Title: Aldo-keto reductase family 7 member A2 (AKR7A2) in Macaca fascicularis

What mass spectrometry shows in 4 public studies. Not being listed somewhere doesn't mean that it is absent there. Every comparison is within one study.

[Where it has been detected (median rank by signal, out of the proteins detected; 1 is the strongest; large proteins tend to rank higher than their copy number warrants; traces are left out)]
- spinal cord | rank 560 of 5200 (1 study)
- liver | rank 840 of 4300 (1 study)
- sperm | rank 750 of 1500 (1 study)
- cerebral cortex | rank 1500 of 5300 (1 study)

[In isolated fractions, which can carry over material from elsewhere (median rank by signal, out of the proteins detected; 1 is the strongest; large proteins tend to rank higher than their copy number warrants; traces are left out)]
- cerebral cortex, synaptosomes | rank 940 of 7900 (1 study)